# Whole-cell proteome of human SK-N-BE(2)C neuroblastoma cells expressing a scrambled control shRNA (rows 1–107 of 4710)

SK-N-BE(2)C is a MYCN-amplified human neuroblastoma cell line. Here it carries a non-targeting (scrambled) short hairpin RNA and serves as the control for knockdown of DLK1. DLK1 is a Notch-ligand-like cell-surface protein that is highly expressed in many neuroblastomas. Whole-cell lysates were digested and analysed by label-free mass spectrometry.

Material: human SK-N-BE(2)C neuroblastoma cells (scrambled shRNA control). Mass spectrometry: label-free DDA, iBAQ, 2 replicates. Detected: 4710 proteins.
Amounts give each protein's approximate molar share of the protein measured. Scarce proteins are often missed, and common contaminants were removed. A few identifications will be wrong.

{"Rank": 1, "Symbol": "H2AC14/H2AC12/H2AC11/…", "Accession": "Q99878", "Description": "Histone H2A type 1-J", "Abundance (ppm)": 86000}
{"Rank": 2, "Symbol": "H2BC4", "Accession": "P62807", "Description": "Histone H2B type 1-C/E/F/G/I", "Abundance (ppm)": 32000}
{"Rank": 3, "Symbol": "H2AC18/H2AC20", "Accession": "Q6FI13", "Description": "Histone H2A type 2-A", "Abundance (ppm)": 27000}
{"Rank": 4, "Symbol": "GAPDH", "Accession": "P04406", "Description": "Glyceraldehyde-3-phosphate dehydrogenase", "Abundance (ppm)": 21000}
{"Rank": 5, "Symbol": "H4C1", "Accession": "P62805", "Description": "Histone H4", "Abundance (ppm)": 17000}
{"Rank": 6, "Symbol": "H2AZ2/H2AZ1", "Accession": "Q71UI9", "Description": "Histone H2A.V", "Abundance (ppm)": 16000}
{"Rank": 7, "Symbol": "PPIA", "Accession": "P62937", "Description": "Peptidyl-prolyl cis-trans isomerase A", "Abundance (ppm)": 16000}
{"Rank": 8, "Symbol": "ACTB", "Accession": "P60709", "Description": "Actin, cytoplasmic 1", "Abundance (ppm)": 15000}
{"Rank": 9, "Symbol": "TUBB4B", "Accession": "P68371", "Description": "Tubulin beta-4B chain", "Abundance (ppm)": 14000}
{"Rank": 10, "Symbol": "TUBA1A/TUBA3E", "Accession": "Q71U36", "Description": "Tubulin alpha-1A chain", "Abundance (ppm)": 14000}
{"Rank": 11, "Symbol": "ENO1", "Accession": "P06733", "Description": "Alpha-enolase", "Abundance (ppm)": 8100}
{"Rank": 12, "Symbol": "LDHB", "Accession": "P07195", "Description": "L-lactate dehydrogenase B chain", "Abundance (ppm)": 8000}
{"Rank": 13, "Symbol": "H3C15/H3C1/H3-4", "Accession": "Q71DI3", "Description": "Histone H3.2", "Abundance (ppm)": 8000}
{"Rank": 14, "Symbol": "HSPD1", "Accession": "P10809", "Description": "60 kDa heat shock protein, mitochondrial", "Abundance (ppm)": 7900}
{"Rank": 15, "Symbol": "EEF1A1/EEF1A1P5", "Accession": "P68104", "Description": "Elongation factor 1-alpha 1", "Abundance (ppm)": 6700}
{"Rank": 16, "Symbol": "NPM1", "Accession": "P06748", "Description": "Nucleophosmin", "Abundance (ppm)": 6600}
{"Rank": 17, "Symbol": "HSP90AB1", "Accession": "P08238", "Description": "Heat shock protein HSP 90-beta", "Abundance (ppm)": 6500}
{"Rank": 18, "Symbol": "CFL1", "Accession": "P23528", "Description": "Cofilin-1", "Abundance (ppm)": 6200}
{"Rank": 19, "Symbol": "YWHAZ", "Accession": "P63104", "Description": "14-3-3 protein zeta/delta", "Abundance (ppm)": 6200}
{"Rank": 20, "Symbol": "HSPE1", "Accession": "P61604", "Description": "10 kDa heat shock protein, mitochondrial", "Abundance (ppm)": 6100}
{"Rank": 21, "Symbol": "NME2/NME2P1", "Accession": "P22392", "Description": "Nucleoside diphosphate kinase B", "Abundance (ppm)": 5300}
{"Rank": 22, "Symbol": "HSPA8", "Accession": "P11142", "Description": "Heat shock cognate 71 kDa protein", "Abundance (ppm)": 5200}
{"Rank": 23, "Symbol": "PKM", "Accession": "P14618", "Description": "Pyruvate kinase PKM", "Abundance (ppm)": 4900}
{"Rank": 24, "Symbol": "HNRNPA2B1", "Accession": "P22626", "Description": "Heterogeneous nuclear ribonucleoproteins A2/B1", "Abundance (ppm)": 4700}
{"Rank": 25, "Symbol": "MIF", "Accession": "P14174", "Description": "Macrophage migration inhibitory factor", "Abundance (ppm)": 4600}
{"Rank": 26, "Symbol": "TUBB", "Accession": "P07437", "Description": "Tubulin beta chain", "Abundance (ppm)": 4500}
{"Rank": 27, "Symbol": "ALDOA", "Accession": "P04075", "Description": "Fructose-bisphosphate aldolase A", "Abundance (ppm)": 4300}
{"Rank": 28, "Symbol": "RPLP2", "Accession": "P05387", "Description": "Large ribosomal subunit protein P2", "Abundance (ppm)": 4300}
{"Rank": 29, "Symbol": "UCHL1", "Accession": "P09936", "Description": "Ubiquitin carboxyl-terminal hydrolase isozyme L1", "Abundance (ppm)": 4200}
{"Rank": 30, "Symbol": "H1-4", "Accession": "P10412", "Description": "Histone H1.4", "Abundance (ppm)": 4100}
{"Rank": 31, "Symbol": "PGK1", "Accession": "P00558", "Description": "Phosphoglycerate kinase 1", "Abundance (ppm)": 3800}
{"Rank": 32, "Symbol": "H2AC4/H2AC25", "Accession": "P04908", "Description": "Histone H2A type 1-B/E", "Abundance (ppm)": 3700}
{"Rank": 33, "Symbol": "PFN1", "Accession": "P07737", "Description": "Profilin-1", "Abundance (ppm)": 3700}
{"Rank": 34, "Symbol": "RAN", "Accession": "P62826", "Description": "GTP-binding nuclear protein Ran", "Abundance (ppm)": 3600}
{"Rank": 35, "Symbol": "PRDX1", "Accession": "Q06830", "Description": "Peroxiredoxin-1", "Abundance (ppm)": 3600}
{"Rank": 36, "Symbol": "CALM3/CALM2/CALM1", "Accession": "P0DP25", "Description": "Calmodulin-3", "Abundance (ppm)": 3600}
{"Rank": 37, "Symbol": "H1-5", "Accession": "P16401", "Description": "Histone H1.5", "Abundance (ppm)": 3600}
{"Rank": 38, "Symbol": "PGAM1/PGAM4", "Accession": "P18669", "Description": "Phosphoglycerate mutase 1", "Abundance (ppm)": 3600}
{"Rank": 39, "Symbol": "GSTP1", "Accession": "P09211", "Description": "Glutathione S-transferase P", "Abundance (ppm)": 3400}
{"Rank": 40, "Symbol": "RPSA", "Accession": "P08865", "Description": "Small ribosomal subunit protein uS2", "Abundance (ppm)": 3300}
{"Rank": 41, "Symbol": "MDH2", "Accession": "P40926", "Description": "Malate dehydrogenase, mitochondrial", "Abundance (ppm)": 3200}
{"Rank": 42, "Symbol": "HMGB1/HMGB1P1", "Accession": "P09429", "Description": "High mobility group protein B1", "Abundance (ppm)": 3200}
{"Rank": 43, "Symbol": "RPS8", "Accession": "P62241", "Description": "Small ribosomal subunit protein eS8", "Abundance (ppm)": 3200}
{"Rank": 44, "Symbol": "EIF5A/EIF5AL1", "Accession": "P63241", "Description": "Eukaryotic translation initiation factor 5A-1", "Abundance (ppm)": 3200}
{"Rank": 45, "Symbol": "RPLP1", "Accession": "P05386", "Description": "Large ribosomal subunit protein P1", "Abundance (ppm)": 3200}
{"Rank": 46, "Symbol": "H2BC21", "Accession": "Q16778", "Description": "Histone H2B type 2-E", "Abundance (ppm)": 3000}
{"Rank": 47, "Symbol": "FABP5", "Accession": "Q01469", "Description": "Fatty acid-binding protein 5", "Abundance (ppm)": 3000}
{"Rank": 48, "Symbol": "RPS12", "Accession": "P25398", "Description": "Small ribosomal subunit protein eS12", "Abundance (ppm)": 2800}
{"Rank": 49, "Symbol": "HNRNPA1/HNRNPA1L2", "Accession": "P09651", "Description": "Heterogeneous nuclear ribonucleoprotein A1", "Abundance (ppm)": 2800}
{"Rank": 50, "Symbol": "RANBP1", "Accession": "P43487", "Description": "Ran-specific GTPase-activating protein", "Abundance (ppm)": 2800}
{"Rank": 51, "Symbol": "CKB", "Accession": "P12277", "Description": "Creatine kinase B-type", "Abundance (ppm)": 2700}
{"Rank": 52, "Symbol": "HMGB2", "Accession": "P26583", "Description": "High mobility group protein B2", "Abundance (ppm)": 2700}
{"Rank": 53, "Symbol": "RPL4", "Accession": "P36578", "Description": "Large ribosomal subunit protein uL4", "Abundance (ppm)": 2600}
{"Rank": 54, "Symbol": "ATP5F1B", "Accession": "P06576", "Description": "ATP synthase F(1) complex subunit beta, mitochondrial", "Abundance (ppm)": 2500}
{"Rank": 55, "Symbol": "RPS14", "Accession": "P62263", "Description": "Small ribosomal subunit protein uS11", "Abundance (ppm)": 2500}
{"Rank": 56, "Symbol": "RPL35", "Accession": "P42766", "Description": "Large ribosomal subunit protein uL29", "Abundance (ppm)": 2500}
{"Rank": 57, "Symbol": "YWHAQ", "Accession": "P27348", "Description": "14-3-3 protein theta", "Abundance (ppm)": 2500}
{"Rank": 58, "Symbol": "NCL", "Accession": "P19338", "Description": "Nucleolin", "Abundance (ppm)": 2500}
{"Rank": 59, "Symbol": "SOD1", "Accession": "P00441", "Description": "Superoxide dismutase [Cu-Zn]", "Abundance (ppm)": 2400}
{"Rank": 60, "Symbol": "RPS6", "Accession": "P62753", "Description": "Small ribosomal subunit protein eS6", "Abundance (ppm)": 2400}
{"Rank": 61, "Symbol": "TPI1", "Accession": "P60174", "Description": "Triosephosphate isomerase", "Abundance (ppm)": 2300}
{"Rank": 62, "Symbol": "RPS25", "Accession": "P62851", "Description": "Small ribosomal subunit protein eS25", "Abundance (ppm)": 2300}
{"Rank": 63, "Symbol": "TMSB10", "Accession": "P63313", "Description": "Thymosin beta-10", "Abundance (ppm)": 2300}
{"Rank": 64, "Symbol": "PTMA", "Accession": "P06454", "Description": "Prothymosin alpha", "Abundance (ppm)": 2300}
{"Rank": 65, "Symbol": "HNRNPL", "Accession": "P14866", "Description": "Heterogeneous nuclear ribonucleoprotein L", "Abundance (ppm)": 2300}
{"Rank": 66, "Symbol": "FAU", "Accession": "P62861", "Description": "Ubiquitin-like FUBI-ribosomal protein eS30 fusion protein", "Abundance (ppm)": 2200}
{"Rank": 67, "Symbol": "HNRNPU", "Accession": "Q00839", "Description": "Heterogeneous nuclear ribonucleoprotein U", "Abundance (ppm)": 2200}
{"Rank": 68, "Symbol": "RPL13", "Accession": "P26373", "Description": "Large ribosomal subunit protein eL13", "Abundance (ppm)": 2200}
{"Rank": 69, "Symbol": "ACTC1/ACTA1/ACTG2/…", "Accession": "P68032", "Description": "Actin, alpha cardiac muscle 1", "Abundance (ppm)": 2200}
{"Rank": 70, "Symbol": "HNRNPK", "Accession": "P61978", "Description": "Heterogeneous nuclear ribonucleoprotein K", "Abundance (ppm)": 2200}
{"Rank": 71, "Symbol": "NAP1L1", "Accession": "P55209", "Description": "Nucleosome assembly protein 1-like 1", "Abundance (ppm)": 2100}
{"Rank": 72, "Symbol": "HSPA5", "Accession": "P11021", "Description": "Endoplasmic reticulum chaperone BiP", "Abundance (ppm)": 2100}
{"Rank": 73, "Symbol": "RPL7A", "Accession": "P62424", "Description": "Large ribosomal subunit protein eL8", "Abundance (ppm)": 2100}
{"Rank": 74, "Symbol": "RPS29", "Accession": "P62273", "Description": "Small ribosomal subunit protein uS14", "Abundance (ppm)": 2100}
{"Rank": 75, "Symbol": "TXN", "Accession": "P10599", "Description": "Thioredoxin", "Abundance (ppm)": 2100}
{"Rank": 76, "Symbol": "EEF2", "Accession": "P13639", "Description": "Elongation factor 2", "Abundance (ppm)": 2000}
{"Rank": 77, "Symbol": "GPI", "Accession": "P06744", "Description": "Glucose-6-phosphate isomerase", "Abundance (ppm)": 2000}
{"Rank": 78, "Symbol": "NME1", "Accession": "P15531", "Description": "Nucleoside diphosphate kinase A", "Abundance (ppm)": 2000}
{"Rank": 79, "Symbol": "EIF4A1", "Accession": "P60842", "Description": "Eukaryotic initiation factor 4A-I", "Abundance (ppm)": 2000}
{"Rank": 80, "Symbol": "RPL22", "Accession": "P35268", "Description": "Large ribosomal subunit protein eL22", "Abundance (ppm)": 2000}
{"Rank": 81, "Symbol": "RPL23", "Accession": "P62829", "Description": "Large ribosomal subunit protein uL14", "Abundance (ppm)": 2000}
{"Rank": 82, "Symbol": "HINT1", "Accession": "P49773", "Description": "Adenosine 5'-monophosphoramidase HINT1", "Abundance (ppm)": 2000}
{"Rank": 83, "Symbol": "RPS5", "Accession": "P46782", "Description": "Small ribosomal subunit protein uS7", "Abundance (ppm)": 2000}
{"Rank": 84, "Symbol": "PEBP1", "Accession": "P30086", "Description": "Phosphatidylethanolamine-binding protein 1", "Abundance (ppm)": 1900}
{"Rank": 85, "Symbol": "RPL10A", "Accession": "P62906", "Description": "Large ribosomal subunit protein uL1", "Abundance (ppm)": 1900}
{"Rank": 86, "Symbol": "TUBB3", "Accession": "Q13509", "Description": "Tubulin beta-3 chain", "Abundance (ppm)": 1900}
{"Rank": 87, "Symbol": "PRDX6", "Accession": "P30041", "Description": "Peroxiredoxin-6", "Abundance (ppm)": 1900}
{"Rank": 88, "Symbol": "HNRNPC", "Accession": "P07910", "Description": "Heterogeneous nuclear ribonucleoproteins C1/C2", "Abundance (ppm)": 1900}
{"Rank": 89, "Symbol": "TBCA", "Accession": "O75347", "Description": "Tubulin-specific chaperone A", "Abundance (ppm)": 1900}
{"Rank": 90, "Symbol": "YWHAE", "Accession": "P62258", "Description": "14-3-3 protein epsilon", "Abundance (ppm)": 1900}
{"Rank": 91, "Symbol": "RPL5", "Accession": "P46777", "Description": "Large ribosomal subunit protein uL18", "Abundance (ppm)": 1800}
{"Rank": 92, "Symbol": "RPS27A", "Accession": "P62979", "Description": "Ubiquitin-ribosomal protein eS31 fusion protein", "Abundance (ppm)": 1800}
{"Rank": 93, "Symbol": "ARHGDIA", "Accession": "P52565", "Description": "Rho GDP-dissociation inhibitor 1", "Abundance (ppm)": 1800}
{"Rank": 94, "Symbol": "RPL7", "Accession": "P18124", "Description": "Large ribosomal subunit protein uL30", "Abundance (ppm)": 1800}
{"Rank": 95, "Symbol": "RPL24", "Accession": "P83731", "Description": "Large ribosomal subunit protein eL24", "Abundance (ppm)": 1800}
{"Rank": 96, "Symbol": "RPS28", "Accession": "P62857", "Description": "Small ribosomal subunit protein eS28", "Abundance (ppm)": 1800}
{"Rank": 97, "Symbol": "HSP90AA1", "Accession": "P07900", "Description": "Heat shock protein HSP 90-alpha", "Abundance (ppm)": 1800}
{"Rank": 98, "Symbol": "RPL36", "Accession": "Q9Y3U8", "Description": "Large ribosomal subunit protein eL36", "Abundance (ppm)": 1800}
{"Rank": 99, "Symbol": "PAICS", "Accession": "P22234", "Description": "Bifunctional phosphoribosylaminoimidazole carboxylase/phosphoribosylaminoimidazole succinocarboxamide synthetase", "Abundance (ppm)": 1800}
{"Rank": 100, "Symbol": "RPL14", "Accession": "P50914", "Description": "Large ribosomal subunit protein eL14", "Abundance (ppm)": 1800}
{"Rank": 101, "Symbol": "HNRNPD", "Accession": "Q14103", "Description": "Heterogeneous nuclear ribonucleoprotein D0", "Abundance (ppm)": 1800}
{"Rank": 102, "Symbol": "PDIA3", "Accession": "P30101", "Description": "Protein disulfide-isomerase A3", "Abundance (ppm)": 1800}
{"Rank": 103, "Symbol": "RACK1", "Accession": "P63244", "Description": "Small ribosomal subunit protein RACK1", "Abundance (ppm)": 1800}
{"Rank": 104, "Symbol": "RPS13", "Accession": "P62277", "Description": "Small ribosomal subunit protein uS15", "Abundance (ppm)": 1700}
{"Rank": 105, "Symbol": "LGALS1", "Accession": "P09382", "Description": "Galectin-1", "Abundance (ppm)": 1700}
{"Rank": 106, "Symbol": "RPS20", "Accession": "P60866", "Description": "Small ribosomal subunit protein uS10", "Abundance (ppm)": 1700}
{"Rank": 107, "Symbol": "RPS18", "Accession": "P62269", "Description": "Small ribosomal subunit protein uS13", "Abundance (ppm)": 1700}

Histones, glycolytic enzymes, chaperones and ribosomal proteins dominate, as expected for a fast-growing cultured line. Neuronal markers UCHL1 and creatine kinase B are among the more abundant proteins. Values are each protein's share of the total iBAQ signal, not absolute amounts, and the replicates are duplicate cultures of the one cell line.